# Caenorhabditis elegans nas-37 (Zinc metalloproteinase nas-37)

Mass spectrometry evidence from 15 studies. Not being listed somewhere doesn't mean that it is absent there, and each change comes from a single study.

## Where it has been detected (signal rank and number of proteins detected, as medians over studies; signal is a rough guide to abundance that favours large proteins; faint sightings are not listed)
  adult worm | no. 1100 of 1900 (1 study)
  whole organism | no. 1600 of 3700 (4 studies, 970 to 3200)
  L4 larva | no. 2400 of 6000 (1 study)
  whole body | no. 2700 of 5200 (5 studies, 1200 to 3500)
  whole animal | no. 3200 of 5200 (2 studies, 2900 to 3500)
  young adult | no. 3400 of 5400 (1 study)

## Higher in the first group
  adult day 10 vs adult day 5, in single whole adult Caenorhabditis elegans worms: 1.5-fold (n=10)
  day 6 vs day 0, wild type, in insoluble protein aggregates from Caenorhabditis elegans: 4.9-fold (n=3)
  day 15 vs day 1 of adulthood, wild type, in whole adult C. elegans worms: 2.6-fold (n=4)
  tif-1A RNAi vs control RNAi at adult day 12, in whole adult Caenorhabditis elegans worms fed E. coli HT115: 2.1-fold (n=5)
  ncl-1 RNAi vs control RNAi at adult day 2, in whole adult Caenorhabditis elegans worms fed E. coli HT115: 1.9-fold (n=5)
  ncl-1 RNAi vs control RNAi at adult day 6, in whole adult Caenorhabditis elegans worms fed E. coli HT115: 1.7-fold (n=5)
  ncl-1 RNAi vs control RNAi at adult day 12, in whole adult Caenorhabditis elegans worms fed E. coli HT115: 1.6-fold (n=5)
  adult day 12 vs adult day 2, both control RNAi, in whole adult Caenorhabditis elegans worms fed E. coli HT115: 2.4-fold (n=5)
  200 µg/mL silica nanoparticles vs water mock control, in whole 4-day-old adult Caenorhabditis elegans EG1285 unc-47p::GFP GABAergic reporter worms: 2.4-fold (n=6)

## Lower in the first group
  cisplatin (300 ug/ml, 6 h) vs untreated, in 1-day-old adult Caenorhabditis elegans wild-type worms: 1.7-fold (n=4)